Small ribosomal subunit protein uS11 (rpsK) in Flavobacterium johnsoniae

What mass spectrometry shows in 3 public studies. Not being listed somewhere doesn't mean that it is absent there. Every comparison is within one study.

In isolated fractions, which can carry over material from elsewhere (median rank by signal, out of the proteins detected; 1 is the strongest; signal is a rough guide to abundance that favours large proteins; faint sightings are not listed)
  cultured cells, 70S ribosomes — rank 17 of 81 (1 study)
  cultured cells, outer membrane — rank 290 of 1800 (1 study)
  cultured cells, membranes — rank 410 of 1600 (1 study)